**Lysosomal Pro-X carboxypeptidase (Prcp), Mus musculus**

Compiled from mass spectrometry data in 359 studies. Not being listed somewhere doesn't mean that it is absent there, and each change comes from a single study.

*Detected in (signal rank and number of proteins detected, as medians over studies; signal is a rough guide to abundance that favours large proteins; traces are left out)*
• sperm [no. 240 of 4200 (3 studies, 200 to 440)]
• liver sinusoidal endothelial cells [no. 340 of 6500 (1 study)]
• liver endothelial cells [no. 300 of 4100 (1 study)]
• splenic red pulp macrophages [no. 510 of 6400 (1 study)]
• urine [no. 170 of 600 (6 studies, 65 to 310)]
• dorsal root ganglion macrophages [no. 390 of 1900 (1 study)]
• preosteoclasts [no. 780 of 5600 (1 study)]
• bEnd.3 cells [no. 770 of 5300 (2 studies, 620 to 920)]
• cerebrospinal fluid [no. 500 of 1800 (5 studies, 390 to 730)]
• reprogrammed hepatocytes [no. 790 of 3800 (1 study)]
• gonadal white adipocytes [no. 1100 of 7600 (1 study)]
• alveolar macrophages [no. 840 of 4000 (1 study)]
• femur [no. 1200 of 6200 (1 study)]
• pelvis [no. 1200 of 6100 (1 study)]
• calvaria [no. 1000 of 4600 (1 study)]
• Hoxb8 progenitor cells [no. 1000 of 4800 (1 study)]
• lineage-negative bone marrow cells [no. 950 of 4000 (1 study)]
• bone marrow-derived dendritic cells (Mus musculus with Murine coronavirus) [no. 760 of 2600 (1 study)]
• forearm bone [no. 1200 of 6400 (1 study)]
• bone marrow [no. 1000 of 4400 (4 studies, 490 to 1700)]
• bone marrow inflammatory monocytes [no. 1300 of 6700 (1 study)]
• spinal cord macrophages [no. 1400 of 8400 (1 study)]
• hematopoietic progenitor cells [no. 1300 of 6600 (1 study)]
• spinal cord stem cell cultures [no. 1100 of 4900 (1 study)]
• blood plasma [no. 830 of 2400 (1 study)]
• AML cells [no. 1300 of 5600 (1 study)]
• podocytes [no. 1500 of 7400 (1 study)]
• peritoneal mast cells [no. 1300 of 4700 (1 study)]
• neural stem cells [no. 1200 of 4000 (3 studies, 940 to 3500)]
• visceral adipose tissue [no. 1800 of 8700 (1 study)]
• bone marrow-derived dendritic cells [no. 1000 of 2900 (2 studies, 690 to 1400)]
• spleen [no. 1600 of 6600 (11 studies, middle half 1500 to 1900)]
• blood progenitor cells [no. 1800 of 8300 (1 study)]
• Hoxb8-derived macrophages [no. 1400 of 5100 (2 studies, 740 to 2100)]
• kidney (Mus musculus with Mouse kidney parvovirus) [no. 890 of 2100 (1 study)]
• peritoneal macrophages [no. 1600 of 6800 (1 study)]
• macrophages [no. 1500 of 5500 (2 studies)]
• cardiac outflow tract [no. 1600 of 6200 (1 study)]
• cultured microglia [no. 1700 of 7000 (1 study)]
• calvarial osteoblasts [no. 1500 of 4800 (1 study)]
• bone marrow neutrophils [no. 1400 of 4000 (3 studies, 1200 to 2100)]
• MutuDC cells [no. 1800 of 6400 (1 study)]
• reticulocytes [no. 1100 of 2500 (1 study)]
• fibroblasts [no. 2100 of 7900 (1 study)]
• bone marrow-derived macrophages [no. 1800 of 6100 (9 studies, middle half 1600 to 2300)]
• hepatocytes [no. 2000 of 6600 (3 studies, 1200 to 3000)]
• fetal liver HSPCs [no. 1400 of 3300 (1 study)]
• subcutaneous adipose tissue [no. 2300 of 8700 (1 study)]
• nucleus pulposus [no. 1600 of 4300 (1 study)]
• lung tumor [no. 1900 of 5500 (1 study)]
• peritoneal exudate cells [no. 1800 of 4700 (1 study)]
• colon epithelial cells [no. 2000 of 5800 (4 studies, 1700 to 3600)]
• microglia [no. 2000 of 6000 (9 studies, middle half 1900 to 2800)]
• spinal cord neural stem cells [no. 1900 of 5400 (1 study)]
• tenocytes [no. 2100 of 6200 (1 study)]
• forebrain excitatory neurons [no. 1800 of 4700 (1 study)]
• lung neutrophils [no. 1700 of 4000 (2 studies, 1700 to 1800)]
• bone marrow monocytes [no. 1800 of 4100 (1 study)]
• skin [no. 2200 of 5500 (2 studies, 1700 to 2700)]
• B16 cells [no. 2200 of 5600 (1 study)]
• epididymal white adipose tissue [no. 2200 of 5500 (4 studies, 1500 to 2800)]
• testis [no. 2300 of 5900 (7 studies, 1000 to 5400)]
• cardiac endothelial cells [no. 1400 of 2100 (1 study)]
• neuroblastoma tumor [no. 2800 of 8200 (2 studies, 2200 to 3300)]
• pericytes [no. 2200 of 5000 (1 study)]
• RAW264.7 cells [no. 2100 of 4900 (3 studies, 570 to 3400)]
• synovial fluid cells [no. 1700 of 3100 (1 study)]
• skin fibroblasts [no. 2300 of 5400 (1 study)]
• distal colon [no. 2400 of 6000 (1 study)]
• preCFU-E bone marrow progenitors [no. 2100 of 4400 (1 study)]
• blood basophils [no. 1900 of 3700 (1 study)]
• primary neurons [no. 3000 of 9200 (1 study)]
• IMG microglial cells [no. 2800 of 7700 (2 studies, 2300 to 3300)]
• cortical cultures (Mus musculus with Human alphaherpesvirus 1) [no. 2000 of 4100 (1 study)]
• liver [no. 2300 of 5200 (64 studies, middle half 1700 to 2900)]
• embryonic fibroblasts [no. 2600 of 6700 (15 studies, middle half 2300 to 3100)]
• colon (Mus musculus with Citrobacter rodentium) [no. 2200 of 4700 (1 study)]
• paw skin [no. 2700 of 6900 (2 studies, 2400 to 2900)]
• γδT17 cells [no. 2500 of 6100 (1 study)]
• leukemia stem cells [no. 2500 of 6100 (2 studies)]
• kidney [no. 2500 of 5800 (16 studies, middle half 2200 to 3200)]
• J774A.1 cells [no. 2500 of 5900 (1 study)]
• kidney tubules [no. 2600 of 6100 (2 studies, 2400 to 2800)]
• immortalized bone marrow-derived macrophages [no. 2500 of 5700 (2 studies, 940 to 4100)]
• Y1 cells [no. 1900 of 3400 (1 study)]
• somites [no. 2900 of 7500 (1 study)]
• cecum [no. 2200 of 4200 (1 study)]
• preMegE bone marrow progenitors [no. 2200 of 4200 (1 study)]
• proximal colon [no. 2600 of 5900 (1 study)]
• colon [no. 3000 of 7500 (5 studies, 1200 to 3300)]
• lung [no. 2700 of 6300 (13 studies, middle half 1900 to 3800)]
• embryonic cerebral cortex [no. 2500 of 5300 (1 study)]
• cortical cultures [no. 2300 of 4200 (1 study)]
• pre-B cells [no. 1900 of 3100 (1 study)]
• NCU10K cells [no. 2100 of 3600 (1 study)]
• 3T3-L1 adipocytes [no. 1900 of 3000 (1 study)]
• Hoxb8-derived neutrophils [no. 2200 of 3900 (1 study)]
• GT1-7 cells [no. 2200 of 3700 (1 study)]
• subcutaneous white adipose tissue [no. 2800 of 6100 (3 studies, 2200 to 4100)]
• adipose tissue [no. 2900 of 6500 (1 study)]
• head [no. 2700 of 5800 (1 study)]
• embryo [no. 2700 of 5700 (1 study)]
• intestinal epithelial cells [no. 3100 of 7300 (1 study)]
• LLC cells [no. 2700 of 5500 (1 study)]
• cortical astrocytes [no. 2900 of 6500 (1 study)]
• thymus [no. 3200 of 7900 (2 studies, 2700 to 3800)]
• posterior presomitic mesoderm [no. 3100 of 7400 (1 study)]
• natural killer cells [no. 2500 of 4600 (2 studies, 2300 to 2700)]
• MIN6 cells [no. 3400 of 8300 (1 study)]
• embryo head [no. 3200 of 7400 (1 study)]
• B cells [no. 3100 of 6800 (2 studies, 2100 to 4000)]
• embryonic stem cells [no. 3100 of 7000 (8 studies, middle half 3100 to 3500)]
• osteoclasts [no. 2200 of 3500 (1 study)]
• anterior presomitic mesoderm [no. 3200 of 7500 (1 study)]
• astrocytes [no. 3100 of 6800 (2 studies, 2700 to 3500)]
• NIH-3T3 cells [no. 2900 of 5800 (4 studies, 2100 to 4200)]
• bone marrow pro/pre-B cells [no. 2500 of 4200 (1 study)]
• gastruloids [no. 2800 of 5500 (1 study)]
• activated CD4+ T cells [no. 2700 of 4800 (1 study)]
• marginal zone B cells [no. 2700 of 4900 (1 study)]
• splenic marginal zone B cells [no. 2700 of 4900 (1 study)]
• cortex [no. 3200 of 6700 (1 study)]
• pancreatic epithelial cells [no. 2900 of 5400 (1 study)]
• jejunum [no. 3500 of 7600 (2 studies, 1300 to 5700)]
• BV-2 cells [no. 3600 of 8100 (1 study)]
• T cells [no. 3300 of 6800 (2 studies, 2300 to 4400)]
• ovary [no. 3400 of 6900 (2 studies, 3400 to 3500)]
• skeletal muscle [no. 3600 of 7500 (2 studies, 2800 to 4300)]
• small intestine [no. 3400 of 6900 (1 study)]
• blood myeloid cells [no. 3200 of 6000 (1 study)]
• heart [no. 3400 of 6800 (2 studies, 2700 to 4100)]
• CD4+ T cells [no. 3500 of 7100 (7 studies, 2400 to 4200)]
• brown adipose tissue [no. 3200 of 6000 (4 studies, 2500 to 4100)]
• large intestine [no. 3500 of 7300 (1 study)]
• muscle stem cells [no. 3400 of 6900 (1 study)]
• dorsal root ganglion [no. 3700 of 7900 (3 studies, 3400 to 3800)]
• stomach [no. 3700 of 8000 (2 studies, 2700 to 4800)]
• sciatic nerve [no. 3500 of 7000 (3 studies, 1700 to 4200)]
• prefrontal cortex [no. 3300 of 6200 (1 study)]
• CD8+ T cells [no. 3600 of 7000 (8 studies, middle half 3200 to 4200)]
• intestine [no. 3800 of 7800 (2 studies, 3400 to 4200)]
• cardiomyocytes [no. 3200 of 5500 (1 study)]
• forebrain [no. 3800 of 7600 (1 study)]
• spleen B cells [no. 3400 of 5900 (2 studies, 2800 to 3900)]
• glomerulus [no. 2800 of 4200 (1 study)]
• liver-recruited macrophages [no. 3000 of 4600 (1 study)]
• cerebral cortex [no. 3700 of 6900 (4 studies, 2800 to 3900)]
• colon epithelium (Mus musculus with Citrobacter rodentium) [no. 3600 of 6300 (1 study)]
• brain [no. 3800 of 7100 (6 studies, 2900 to 5800)]
• diaphragm [no. 3700 of 6100 (1 study)]
• mast cells [no. 3900 of 6600 (1 study)]
• ileum [no. 3700 of 6100 (1 study)]
• spermatocytes [no. 4000 of 7000 (1 study)]
• lung fibroblasts [no. 4100 of 7100 (1 study)]
• cortical neurons [no. 3600 of 5500 (5 studies, 2100 to 5900)]
• Th2 cells [no. 4200 of 7200 (2 studies, 3400 to 5000)]
• gonadal adipose tissue [no. 4000 of 6400 (1 study)]
• cytotoxic T cells [no. 4100 of 6700 (4 studies, 3800 to 4400)]
• N9 microglia [no. 4000 of 6300 (1 study)]
• cancer-associated fibroblasts [no. 3800 of 5500 (1 study)]
• hippocampus [no. 4200 of 6800 (7 studies, 3600 to 5000)]
• B16-F10 cells [no. 4400 of 7400 (1 study)]
• CGR8 cells [no. 4000 of 6000 (1 study)]
• pancreas [no. 4500 of 7400 (2 studies, 3700 to 5300)]
• primary myoblasts [no. 4100 of 6000 (1 study)]
• thoracic aorta [no. 4800 of 7900 (1 study)]
• C2C12 cells [no. 4600 of 7200 (1 study)]
• pancreatic islets [no. 5000 of 8500 (2 studies, 4600 to 5400)]
• brain endothelial cells [no. 4300 of 6400 (2 studies, 3600 to 5000)]
• spermatogonia [no. 4600 of 7300 (1 study)]
• lymph node T cells [no. 4600 of 7000 (1 study)]
• glomeruli [no. 5600 of 9700 (1 study)]

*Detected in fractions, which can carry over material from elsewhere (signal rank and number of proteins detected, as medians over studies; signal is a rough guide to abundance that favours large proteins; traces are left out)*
• brain endothelial cells, culture medium [no. 45 of 2000 (1 study)]
• small intestinal epithelial cells, membranes [no. 510 of 6400 (1 study)]
• small intestinal epithelial cells, cytosol [no. 470 of 4900 (1 study)]
• 8661 pancreatic cancer cells, culture medium [no. 360 of 2600 (1 study)]
• embryonic fibroblasts, culture medium [no. 470 of 2200 (2 studies, 220 to 720)]
• bone marrow, membranes [no. 1000 of 8500 (1 study)]
• gonadal white adipocytes, culture medium [no. 1400 of 6900 (1 study)]
• dermal microvascular endothelial cells, extracellular vesicles [no. 950 of 3300 (1 study)]
• embryonic fibroblasts, membranes [no. 1000 of 3700 (1 study)]
• bone marrow, cytoplasm [no. 1700 of 7300 (1 study)]
• liver, cytoplasm [no. 1600 of 6600 (1 study)]
• brain microvessels, microvascular fragments [no. 1900 of 9100 (1 study)]

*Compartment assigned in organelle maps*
• lysosome [E14TG2a cells]

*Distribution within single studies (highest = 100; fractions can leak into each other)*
• liver 100, kidney 77, brain 38
• lung 100, spleen 23, kidney 13, thymus 3
• cultured microglia 100, microglia 24, BV-2 cells 21
• spleen 100, bone marrow 92, large intestine 39, kidney 34, down to brain 18
• paw skin 100, dorsal root ganglion 76, sciatic nerve 42, dorsal spinal cord 34
• fractions of 4T1 cells: motile vesicles 100, blebbisomes 18, 2800 g pellet 15, small extracellular vesicles 5, down to large extracellular vesicles 4

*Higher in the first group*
• anti-CD40 (40 h) vs naive, in B cells purified from lymph nodes of adult C57BL/6 mice: 1.5× (n=3)
• Compound 27 Elovl1 inhibitor (5 days) vs vehicle, in cytoplasmic fraction of bone marrow cells from INR leukemic mice co-cultured with bone marrow endothelial cells: 1.8× (n=3)
• high-fat diet vs normal chow diet, in interscapular brown adipose tissue of mice: 1.5× (n=4)
• insulin (10 nM, 6 h) vs untreated, in conditioned serum-free medium of differentiated C2C12 myotubes: 2.6× (n=5)
• A30P alpha-synuclein transgenic vs wild type, at 18 months of age, in cerebrospinal fluid of mice: 2.7× (n=6)
• 18 months vs 3 months of age, A30P transgenic, in cerebrospinal fluid of mice: 2.2× (n=6)
• CYLD-deficient vs wild-type, day 3 of reprogramming, in mouse embryonic fibroblasts and early iPSC colonies during reprogramming with Yamanaka factors: 1.8× (n=3)
• 8 weeks high-fat diet vs 8 weeks regular chow, in epididymal visceral white adipose tissue of mice: 7.2× (n=5)
• 4 weeks high-fat diet then 4 weeks chow vs 8 weeks regular chow, in epididymal visceral white adipose tissue of mice: 7.4× (n=5)
• 48 h vs 0 h, in mouse embryonic stem cell-derived gastruloids: 1.5× (n=3)
• 72 h vs 0 h, in mouse embryonic stem cell-derived gastruloids: 1.7× (n=3)
• 96 h vs 0 h, in mouse embryonic stem cell-derived gastruloids: 2× (n=3)
• 120 h vs 0 h, in mouse embryonic stem cell-derived gastruloids: 1.5× (n=3)
• medium from Atg7 knockout adipocytes vs medium from wild type adipocytes, both on high-fat diet, in medium conditioned for 24 h by gonadal white adipose tissue adipocytes from high-fat-diet-fed mice: 3× (n=4)
• 6-AN/Cys@ZIF-8 (24 h) vs untreated, in mouse Hepa1-6 hepatoma cells: 2.4× (n=4)
• unilateral ureteral obstruction vs sham operation, in kidney of adult mice: 4.2× (n=5)
• liver-specific Uox knockout vs control, in kidney of mice with hepatocyte-specific Uox deletion and control mice: 1.5× (n=6)
• AML1-ETO-driven vs MLL-AF9-driven leukemia, in leukemia stem cell-enriched GFP+Kit+ bone marrow cells from mice transplanted with LSK cells transduced with an oncogene: 2.9× (n=4)
• Apc/Smad4 intestinal cancer cachexia vs wild-type littermates, females, in liver of C57BL/6N-background mice: 1.6× (n=2)
• Apc/Smad4 intestinal cancer cachexia vs wild-type littermates, males, in liver of C57BL/6N-background mice: 1.5× (n=2)
• arachidonic acid-rich ARASCO oil diet vs standard HFFC diet, in Faah S268D knock-in mice, in liver of adult mice fed a high-fat, high-fructose, high-cholesterol (HFFC) diet: 1.7× (n=7)
• bleomycin-induced fibrosis at day 28 vs healthy day 0, in lung tissue of mice: 1.6× (n=4)
• 32 °C vs 37 °C, both in 350 mOsm/l medium, in quiescent primary lung fibroblasts from mice, grown to confluence in culture: 1.3× (n=2)
• osmotic stress (sucrose 450 mosm/L, 24 h) vs control medium, both mock transfected, in mouse embryonic fibroblast (MEF) cells: quantified only in mock osmotic (n=5)
• osmotic stress (sucrose 450 mosm/L, 24 h) vs control medium, both Bpgm knockdown, in mouse embryonic fibroblast (MEF) cells: 3× (n=5)
• cerulein-induced acute pancreatitis vs sham, in pancreas of mice: 1.7× (n=6)
• beta-cell Vps41 knockout vs floxed control, in pancreatic islets of female mice: 1.7× (n=3)
• round spermatids vs late diplotene spermatocytes, in sorted male germ cells from mouse testis: 6.5× (n=3)
• human aromatase overexpression (AROM+) vs wild type, in testis of 11-month-old male mice: 2× (n=3)

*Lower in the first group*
• trametinib plus nintedanib (3 days) vs untreated, in secreted proteins in concentrated culture supernatant of mouse 9091 pancreatic cancer cells: 1.6× (n=3)
• LPS + IL-4 stimulation vs naive, in primary B cells from mouse lymph nodes, activated in culture: 2.1× (n=3)
• activated vs naive, in primary B cells from mouse lymph nodes: 2.6× (n=3)
• LPS and IL-4 (24 h) vs naive, in CD19+ B cells sorted from lymph nodes of adult C57BL/6 mice: 2.6× (n=3)
• anti-CD40 + IL-4 (40 h) vs naive, in B cells purified from lymph nodes of adult C57BL/6 mice: 2.5× (n=3)
• anti-IgM + anti-CD40 + IL-4 (40 h) vs naive, in B cells purified from lymph nodes of adult C57BL/6 mice: 1.6× (n=3)
• Candida albicans infection (5 days) vs PBS injection, in flow-sorted bone marrow neutrophils of adult mice: 1.9× (n=3)
• 4 weeks vs 1 week of age, in brain of C57BL/6J mice: 1.8× (n=9)
• Citrobacter rodentium infection (14 days) vs uninfected, in epithelial Dhps-deleted mice, in isolated colonic epithelial cells of mice: 3.9× (n=3)
• epithelial Dhps deletion vs floxed control, both infected with Citrobacter rodentium, in isolated colonic epithelial cells of mice: 2.9× (n=3)
• wild-type C. rodentium-attached cells (6 dpi) vs uninfected, in EpCAM+ colonic epithelial cells sorted from distal colon of C57BL/6 mice: 2.3× (n=3)
• CRM12 C. rodentium-attached cells (6 dpi) vs uninfected, in EpCAM+ colonic epithelial cells sorted from distal colon of C57BL/6 mice: 1.6× (n=3)
• Clpp knockout plus Lonp1 knockdown vs control, in immortalized mouse embryonic fibroblasts: quantified only in control (n=3)
• Lonp1 siRNA knockdown vs non-targeting siRNA, both in Clpp knockout cells, in immortalized mouse embryonic fibroblasts: quantified only in CLPP KO (n=3)
• Wdr7 knockout vs control sgRNA, in post-nuclear supernatant of doxycycline-induced Cas9 mouse embryonic fibroblasts: 1.6× (n=4)
• 24 h of epiblast-like cell induction vs untreated, in mouse embryonic stem cells (E14TG2a) differentiated towards epiblast-like cells: 1.5× (n=4)
• 48 h of epiblast-like cell induction vs untreated, in mouse embryonic stem cells (E14TG2a) differentiated towards epiblast-like cells: 2× (n=4)
• 72 h of epiblast-like cell induction vs untreated, in mouse embryonic stem cells (E14TG2a) differentiated towards epiblast-like cells: 2.1× (n=4)
• day 4 neutrophils vs day 0 progenitors, control cells, in neutrophils differentiated from mouse Hoxb8 cells for 4 days vs mouse Hoxb8 cell-derived progenitors, before differentiation: 2.5× (n=3)
• wild-type Citrobacter rodentium infection vs uninfected, in intestinal epithelial cells isolated from the colon of mice: 1.7× (n=2)
• 4 weeks vs 1 week of age, in kidney of C57BL/6J mice: 1.5× (n=10)
• CGI-58 ASO vs control ASO, both on CDAHFD, in liver of mice fed a choline-deficient, L-amino acid-defined, high-fat diet: 1.9× (n=6)
• Cideb ASO vs control ASO, both on CDAHFD, in liver of mice fed a choline-deficient, L-amino acid-defined, high-fat diet: 1.7× (n=6)
• high-fat diet vs chow diet, both vehicle-treated, in liver tissue of adult male C57BL/6N mice on a high-fat diet vs liver tissue of adult male C57BL/6N mice on a chow diet: 1.8× (n=3)
• high-fat diet vs normal chow diet, in liver of adult male C57BL/6J mice: 2.8× (n=2)
• 4 weeks vs 1 week of age, in liver of C57BL/6J mice: 2.4× (n=10)
• hepatocyte Tsc1 knockout vs wild type, in livers of adult female mice after 24 h fasting: 1.5× (n=4)
• advanced NASH (fibrotic) vs normal, in liver of mice: 1.8× (n=8)
• hepatocyte-specific Atg7 knockout vs control, in cytoplasmic fraction of livers from 3-month-old C57BL/6 mice: 1.9×
• hepatocyte Atg7 knockout with p62 S351A vs control, in cytoplasmic fraction of livers from 3-month-old C57BL/6 mice: 1.9×
• high-fat diet vs normal chow diet, in liver of mice: 1.6× (n=8)
• bleomycin vs saline, in Vcan heterozygous mice, in lung tissue of mice: 1.9× (n=3)
• Neisseria OMVs (50 µg/mL, 24 h) vs PBS, in mouse macrophages in culture: 1.5× (n=3)
• CpG vs mock, in MutuDC dendritic cell line from mouse: 2.1× (n=3)
• Ube2h conditional knockout (Vav1-Cre) vs wild type, in sorted blood reticulocytes of mice: 1.5× (n=3)
• Maea conditional knockout (Vav1-Cre) vs wild type, in sorted blood reticulocytes of mice: 1.8× (n=2)
• 14-week-old vs 4-week-old females, in sciatic nerve of C57BL/6J mice: 2× (n=3)
• Tmem232 knockout vs wild type, in sperm from the cauda epididymis of 8-week-old male mice: 2.2× (n=3)
• zygotene vs leptotene spermatocytes, in sorted male germ cells from mouse testis: 1.9× (n=3)

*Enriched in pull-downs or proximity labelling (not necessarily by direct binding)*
• LysoTag lysosome IP vs mock IP, wild-type VPS35, in anti-HA pull-downs from immortalized mouse embryonic fibroblasts: 36× (n=6)
• LysoTag lysosome IP vs mock IP, VPS35 D620N, in anti-HA pull-downs from immortalized mouse embryonic fibroblasts: 62× (n=6)
• LysoTag lysosome IP vs mock IP, in anti-HA pull-downs from homozygous VPS35 D620N knock-in mouse embryonic fibroblasts: 21× (n=6)
• TMEM192-3xHA Lyso-IP vs TMEM192-2xFlag control IP, in lysosomal immunoprecipitates from doxycycline-inducible Cas9 mouse embryonic fibroblasts expressing TMEM192 tags: 4.6× (n=4)
• LysoTag (L+) lysosome IP vs control (L-) IP, in lysosome immunoprecipitates from liver of adult mice: 160× (n=3)
• TMEM192-3xHA anti-HA LysoIP vs untagged background, cells without human APOE, in anti-HA lysosome immunoprecipitates from mouse Neuro-2a neuroblastoma cells: 45× (n=3)
• TMEM192-3xHA anti-HA LysoIP vs untagged background, cells expressing human APOE4, in anti-HA lysosome immunoprecipitates from mouse Neuro-2a neuroblastoma cells: 65× (n=3)

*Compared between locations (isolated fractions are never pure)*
• MoVes vs small EVs, in extracellular vesicles from mouse 4T1 breast cancer cells: 23× higher (n=3)
• MoVes vs large EVs, in extracellular vesicles from mouse 4T1 breast cancer cells: 19× higher (n=3)
• brain capillary fraction vs whole brain lysate, in Mus musculus: 8.5× higher (n=4)
• cTECs vs mTECs, in Mus musculus: 2.1× lower (n=3)
• distal vs proximal colon epithelium, in Mus musculus: 1.6× higher (n=4)
• dorsal spinal cord vs dorsal root ganglia, in Mus musculus: 2.2× lower (n=6)
• RFP-positive vs reporter-negative cells, in FACS-sorted cells from mouse embryonic stem cell-derived gastruloids: 1.8× higher (n=3)
• kidney vs brain, in Mus musculus: 2× higher (n=2)
• kidney vs brain, in Mus musculus: 1.9× higher (n=2)
• kidney vs liver, ZT4, in Mus musculus nuclear extract: 1.6× higher (n=3)
• lobule layer 8 vs lobule layer 1, in hepatocytes sorted by CD73 and E-cadherin from mouse liver: 1.8× lower (n=5)
• liver vs brain, in Mus musculus: 2.6× higher (n=2)
• lung vs kidney, in Mus musculus: 6.7× higher (n=3)
• lung vs liver, ZT7, in Mus musculus nuclear extract: 1.9× higher (n=3)
• thymus vs spleen, in Mus musculus: 8.5× lower (n=3)